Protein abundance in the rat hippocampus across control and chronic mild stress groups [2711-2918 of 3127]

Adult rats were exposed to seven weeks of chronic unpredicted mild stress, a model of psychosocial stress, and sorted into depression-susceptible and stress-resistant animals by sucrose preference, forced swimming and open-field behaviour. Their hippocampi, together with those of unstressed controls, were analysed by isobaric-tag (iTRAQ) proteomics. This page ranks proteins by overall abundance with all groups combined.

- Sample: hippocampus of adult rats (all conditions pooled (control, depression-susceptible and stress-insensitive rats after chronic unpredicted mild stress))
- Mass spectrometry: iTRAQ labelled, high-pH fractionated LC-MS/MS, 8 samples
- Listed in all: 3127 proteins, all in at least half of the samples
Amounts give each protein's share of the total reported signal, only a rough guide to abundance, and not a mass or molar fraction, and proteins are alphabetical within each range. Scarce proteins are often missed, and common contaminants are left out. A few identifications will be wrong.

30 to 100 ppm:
- Abi2 – Abl-interactor 2 [F1LYA6]
- Acads – Short-chain specific acyl-CoA dehydrogenase, mitochondrial [P15651]
- Acss2 – Propionate--CoA ligase [G3V9U0]
- Adgrl1 – Adhesion G protein-coupled receptor L1 [O88917]
- Agps – Alkyldihydroxyacetonephosphate synthase, peroxisomal [Q9EQR2]
- Ap3s1 – Adaptor related protein complex 3 subunit sigma 1 [G3V9Y9]
- Ccdc124 – Coiled-coil domain containing 124 [D3ZUL1]
- Ccdc47 – PAT complex subunit CCDC47 [Q5U2X6]
- Copz1 – Coatomer subunit zeta [D4A8T3]
- Crkl – Crk-like protein [Q5U2U2]
- Dag1 – Dystroglycan 1 [F1M8K0]
- Dcun1d1 [A0A0G2K8D6]
- Dcx – Neuronal migration protein doublecortin [Q9ESI7]
- Ddi2 – DNA-damage inducible protein 2 [Q4V8J5]
- Dguok – Deoxyguanosine kinase [A0A0G2K478]
- Diras1 – DIRAS family GTPase 1 [D4A304]
- Edc3 – Enhancer of mRNA-decapping protein 3 [F1M7Z1]
- Eif2s2 [Q6P685]
- Eif5b – Eukaryotic translation initiation factor 5B [B2GUV7]
- Eps8 – Epidermal growth factor receptor kinase substrate 8 [F1M3L7]
- Fam162a – Protein FAM162A [Q4QQV3]
- Flnc – Filamin-C [D3ZHA0]
- Gjb6 – Gap junction protein [Q6AZ42]
- Hectd3 – E3 ubiquitin-protein ligase HECTD3 [F1LVZ9]
- Kif5a – Kinesin heavy chain isoform 5A [Q6QLM7]
- Mri1 – Methylthioribose-1-phosphate isomerase [Q5HZE4]
- Nbas – NBAS subunit of NRZ tethering complex [F1M0U5]
- Pcdh9 – Protocadherin 9 [F1LS01]
- Pdcd10 – Programmed cell death protein 10 [Q6NX65]
- Pex19 – Peroxisomal biogenesis factor 19 [Q9QYU1]
- Pgm2 – Phosphoglucomutase 2 [F7FLB2]
- Pi4k2a – Phosphatidylinositol 4-kinase type 2-alpha [Q99M64]
- Psmd8 – 26S proteasome non-ATPase regulatory subunit 8 [F1LMQ3]
- Psmd9 – 26S proteasome non-ATPase regulatory subunit 9 [Q9WTV5]
- Rab31 – Ras-related protein Rab-31 [Q6GQP4]
- Srp68 – Signal recognition particle subunit SRP68 [B2RYI2]
- Tbl1xr1 – F-box-like/WD repeat-containing protein TBL1XR1 [D3ZNF4]
- Tbrg4 – FAST kinase domain-containing protein 4 [Q5M9G9]
- Trim46 – Tripartite motif-containing protein 46 [A0A0G2JXN2]
- Ttc12 – Tetratricopeptide repeat protein 12 [Q68FR0]

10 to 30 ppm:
- Abca8a – ATP-binding cassette, subfamily A (ABC1), member 8a [D3ZXD2]
- Abcb1 – ATP-dependent translocase ABCB1 [P43245]
- Abcb6 – ATP-binding cassette sub-family B member 6 [O70595]
- Abcf2 – ATP-binding cassette sub-family F member 2 [A2VD14]
- Acan – Aggrecan core protein [P07897]
- Acin1 – Apoptotic chromatin condensation inducer in the nucleus [E9PST5]
- Ajm1 – Apical junction component 1 homolog [D3ZTF0]
- Amt – Aminomethyltransferase [M0R9I6]
- Ano10 – Anoctamin [D3ZF54]
- Ap3m1 – AP-3 complex subunit mu-1 [P53676]
- Apex1 – DNA repair nuclease/redox regulator APEX1 [P43138]
- Arl6ip1 – ADP-ribosylation factor like GTPase 6 interacting protein 1 [Q7TMZ5]
- Armc1 – Armadillo repeat-containing protein 1 [B0BN83]
- Armc10 – Armadillo repeat-containing protein 10 [B1WBW4]
- Arpin – Arpin [D4A1B2]
- Ascl3 – TMEM9 domain family, member B [F1LQ83]
- Asl – Argininosuccinate lyase [P20673]
- Aspscr1 – ASPSCR1 tether for SLC2A4, UBX domain containing [A0A0G2JWF4]
- Atg9a – Autophagy-related protein 9A [Q5FWU3]
- Atl2 – Atlastin GTPase 2 [F1LQ09]
- Atpaf1 – ATP synthase mitochondrial F1 complex assembly factor 1 [D3ZY50]
- Bcl2l1 – Bcl-2-like protein 1 [P53563]
- Bnip1 – Vesicle transport protein SEC20 [Q8VHI8]
- Borcs5 – BLOC-1-related complex subunit 5 [B1H257]
- Bpnt2 – Golgi-resident adenosine 3',5'-bisphosphate 3'-phosphatase [D4AD37]
- C10h17orf75 – Similar to human chromosome 17 open reading frame 75 [D3ZEJ9]
- Ca4 – Carbonic anhydrase 4 [P48284]
- Camsap3 – Calmodulin regulated spectrin-associated protein family, member 3 [A0A0G2K5C0]
- Ccar1 – Cell division cycle and apoptosis regulator protein 1 [D4A2P1]
- Ccdc43 – Coiled-coil domain-containing protein 43 [Q5BK07]
- Ccsap [D3ZZM9]
- Celf1 – CUGBP Elav-like family member 1 [Q4QQT3]
- Chchd2 [M0R785]
- Ckap4 – Cytoskeleton-associated protein 4 [D3ZH41]
- Clcn6 – Chloride channel protein [D4A3H5]
- Commd8 – COMM domain containing 8 [B0K015]
- Cops6 – COP9 signalosome complex subunit 6 [D3ZI16]
- Cpsf6 – Cleavage and polyadenylation specificity factor subunit 6 [D3ZPL1]
- Crabp1 – Cellular retinoic acid-binding protein 1 [P62966]
- Cspg4 – Chondroitin sulfate proteoglycan 4 [Q00657]
- Ctsf – Cathepsin F [Q499S6]
- Dazap1 – DAZ-associated protein 1 [Q4KLZ3]
- Ddc – Aromatic-L-amino-acid decarboxylase [P14173]
- Des – Desmin [P48675]
- Eefsec – Eukaryotic elongation factor, selenocysteine-tRNA-specific [D3Z9S4]
- Ehbp1 – EH domain binding protein 1 [F1LVX2]
- Eif3g – Eukaryotic translation initiation factor 3 subunit G [Q5RK09]
- Eif4a3 – Eukaryotic initiation factor 4A-III [Q3B8Q2]
- Elmo1 – Engulfment and cell motility 1 [D3ZY46]
- Emc4 – ER membrane protein complex subunit 4 [D4A0W1]
- Ephb3 – Ephrin type-B receptor 3 [D3ZH39]
- Faah – Fatty-acid amide hydrolase 1 [P97612]
- Fbxo3 – F-box only protein 3 [D4ABP9]
- Fmr1 – Fragile X messenger ribonucleoprotein 1 [Q80WE1]
- Fnbp1l – Formin-binding protein 1-like [Q2HWF0]
- G3bp1 – Ras GTPase-activating protein-binding protein 1 [D3ZYS7]
- Gas7 – Growth arrest-specific protein 7 [O55148]
- Gfpt1 – Glutamine--fructose-6-phosphate aminotransferase [isomerizing] 1 [P82808]
- Gfus – GDP-L-fucose synthase [B0BNN0]
- Gldc – Glycine cleavage system P protein [D4A5Q9]
- Gmpr – GMP reductase 1 [Q9Z244]
- Golt1b – Golgi transport 1B [B0BNB0]
- Gpld1 – Phosphatidylinositol-glycan-specific phospholipase D [Q8R2H5]
- Gpt – Alanine aminotransferase 1 [P25409]
- Grm1 – Metabotropic glutamate receptor 1 [P23385]
- Grm7 – Metabotropic glutamate receptor 7 [P35400]
- Gstt3 [D3Z8I7]
- Gyg1 – Glycogenin-1 [O08730]
- Heatr5b – HEAT repeat-containing protein 5B [F1LST0]
- Hnrnpf – Heterogeneous nuclear ribonucleoprotein F [Q794E4]
- Hscb – Iron-sulfur cluster co-chaperone protein HscB [D3ZME7]
- Hspa13 – Heat shock 70 kDa protein 13 [O35162]
- Inf2 – Inverted formin-2 [E9PT22]
- Isoc2a [M0RAK2]
- Jakmip1 – Janus kinase and microtubule-interacting protein 1 [Q3SWS9]
- Krt18 – Keratin, type I cytoskeletal 18 [Q5BJY9]
- M6pr – Cation-dependent mannose-6-phosphate receptor [Q6AY20]
- Manf – Mesencephalic astrocyte-derived neurotrophic factor [P0C5H9]
- Mblac2 – Acyl-coenzyme A thioesterase MBLAC2 [D4A249]
- Mecr – Enoyl-[acyl-carrier-protein] reductase, mitochondrial [Q9Z311]
- Metap2 – Methionine aminopeptidase 2 [P38062]
- Miga2 – Mitoguardin 2 [D3Z899]
- Mkrn2 – E3 ubiquitin-protein ligase makorin-2 [Q5XI23]
- Mlycd – Malonyl-CoA decarboxylase, mitochondrial [Q920F5]
- Mpc1 – Mitochondrial pyruvate carrier 1 [P63031]
- Mrps27 – Small ribosomal subunit protein mS27 [D4A3E8]
- Nae1 – NEDD8-activating enzyme E1 regulatory subunit [Q9Z1A5]
- Nck2 – Cytoplasmic protein [D4A3M8]
- Necap2 – Adaptin ear-binding coat-associated protein 2 [Q6P756]
- Nrbp1 – Nuclear receptor-binding protein [Q3SWT7]
- Nrdc – Nardilysin [P47245]
- Nt5c1a – 5'-nucleotidase, cytosolic IA [D3ZVD3]
- Ostf1 – Osteoclast-stimulating factor 1 [Q6P686]
- Oxsm – 3-oxoacyl-[acyl-carrier-protein] synthase, mitochondrial [G3V6R7]
- Pecr – Peroxisomal trans-2-enoyl-CoA reductase [Q9WVK3]
- Pex14 – Peroxisomal membrane protein PEX14 [Q642G4]
- Pex5 – Peroxisomal targeting signal 1 receptor [Q2M2R8]
- Pgs1 – CDP-diacylglycerol--glycerol-3-phosphate 3-phosphatidyltransferase [D4A5W8]
- Phaf1 – Phagosome assembly factor 1 [O08654]
- Phldb1 – Pleckstrin homology-like domain family B member 1 [Q63312]
- Plxna2 – Plexin-A2 [D3ZWP6]
- Pmpcb – Mitochondrial-processing peptidase subunit beta [Q03346]
- Poldip2 – Polymerase delta-interacting protein 2 [E9PT51]
- Ppih – Peptidyl-prolyl cis-trans isomerase [D3ZUZ9]
- Prkcz/Prkci – Protein kinase C zeta type [P09217]
- Prrc1 – Protein PRRC1 [Q3T1I4]
- Ptbp1/Ptbp3 – Polypyrimidine tract-binding protein 1 [Q00438]
- Ptpra – Receptor-type tyrosine-protein phosphatase alpha [Q03348]
- Ptprg – protein-tyrosine-phosphatase [A0A0G2K561]
- Q4G008 – Uncharacterized protein KIAA0930 homolog
- Rab12 – Ras-related protein Rab-12 [P35284]
- Rab19 – Ras-related protein Rab-19 [Q5M7U5]
- Rab4b – Ras-related protein Rab-4B [P51146]
- Rabac1 – Prenylated Rab acceptor protein 1 [O35394]
- Rabgap1 – RAB GTPase activating protein 1 [D3ZX42]
- Rbp1 – Retinol-binding protein 1 [P02696]
- Rnf141 – RING finger protein 141 [Q6IV57]
- Ro60 – RNA-binding protein RO60 [D3ZRN5]
- Rps27/Rps27l – Small ribosomal subunit protein eS27 [Q71TY3]
- Rptor – Regulatory associated protein of MTOR, complex 1 [D3ZDU2]
- Rragc – Ras-related GTP-binding protein [Q0D2L6]
- Rsu1 – Ras suppressor protein 1 [D4A8F2]
- S1pr1 – Sphingosine 1-phosphate receptor 1 [P48303]
- Sart1 – U4/U6.U5 tri-snRNP-associated protein 1 [Q5XIW8]
- Sbds – Ribosome maturation protein SBDS [Q5RK30]
- Scg5 – Neuroendocrine protein 7B2 [P27682]
- Sdk2 – Sidekick cell adhesion molecule 2 [D3ZDA6]
- Sdsl – Serine dehydratase-like [A0A6N3IN21]
- Selenof – Selenoprotein F [Q923V8]
- Serpinc1 – Antithrombin-III [Q5M7T5]
- Sez6l2 – Seizure 6-like protein 2 [D4A6P1]
- Sf3a1 – Splicing factor 3A subunit 1 [D3ZQM0]
- Shroom2 – Protein Shroom2 [Q7TP36]
- Slc39a10 – Solute carrier family 39 member 10 [D4A517]
- Slc4a3 – Anion exchange protein 3 [P23348]
- Smcr8 – SMCR8-C9orf72 complex subunit [D3ZJR6]
- Snap29 – Synaptosomal-associated protein 29 [Q9Z2P6]
- Snx12 – Sorting nexin 12 [D4A719]
- Snx17 – Sorting nexin-17 [Q6AYS6]
- Spag9 – C-Jun-amino-terminal kinase-interacting protein 4 [E9PSJ4]
- Spast – Spastin [B2RYN7]
- Spg7 – Mitochondrial inner membrane m-AAA protease component paraplegin [Q7TT47]
- Spryd7 – SPRY domain-containing protein 7 [Q5M7T2]
- Srsf11 – Serine and arginine rich splicing factor 11 [A0A0G2QC38]
- Ssrp1 – FACT complex subunit SSRP1 [Q04931]
- Ston2 – Stonin-2 [D4AB66]
- Stx4 – Syntaxin-4 [Q08850]
- Syt3 – Synaptotagmin-3 [P40748]
- Tamm41 – Phosphatidate cytidylyltransferase, mitochondrial [D3ZKT0]
- Tatdn1 – Deoxyribonuclease TATDN1 [M0R6T1]
- Timm21 – Mitochondrial import inner membrane translocase subunit Tim21 [Q5U2X7]
- Tmem160 [D3ZZU4]
- Tmem263 – RGD1563325 protein [B2RZ08]
- Tmx4 – Thioredoxin-related transmembrane protein 4 [G3V912]
- Tsfm – Elongation factor Ts, mitochondrial [Q9QYU2]
- Ttyh2 – Protein tweety homolog [D4A4P8]
- Txndc9 – Thioredoxin domain-containing protein 9 [Q8K581]
- Ube2v1 – Ubiquitin conjugating enzyme E2 V1 [D3ZFY8]
- Ubtd1 – Ubiquitin domain-containing protein 1 [Q68FV8]
- Ufl1 – E3 UFM1-protein ligase 1 [B2GV24]
- Vps16 [Q642A9]
- Vps33a – Vacuolar protein sorting-associated protein 33A [Q63615]
- Vps35l – VPS35 endosomal protein-sorting factor-like [Q5XI83]
- Vti1a – Vesicle transport through interaction with t-SNAREs homolog 1A [Q9JI51]
- Wdr91 – WD repeat-containing protein 91 [B2RYI0]
- Yes1 – Tyrosine-protein kinase Yes [F1LM93]
- Zer1 – Protein zer-1 homolog [F1LQI6]
- Zfyve1 – Zinc finger FYVE domain-containing protein 1 [D4A3T4]